**Macaca fascicularis AHCYL1 (Adenosylhomocysteinase like 1)**

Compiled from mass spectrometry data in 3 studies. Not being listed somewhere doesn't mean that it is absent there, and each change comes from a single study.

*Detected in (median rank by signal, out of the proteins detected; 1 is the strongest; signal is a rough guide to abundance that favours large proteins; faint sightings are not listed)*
  spinal cord  #220 of 5200 (1 study)
  cerebral cortex  #340 of 5300 (1 study)
  liver  #2100 of 4300 (1 study)

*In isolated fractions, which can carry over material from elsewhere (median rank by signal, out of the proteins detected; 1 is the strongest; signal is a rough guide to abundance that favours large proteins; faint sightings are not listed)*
  cerebral cortex, synaptosomes  #800 of 7900 (1 study)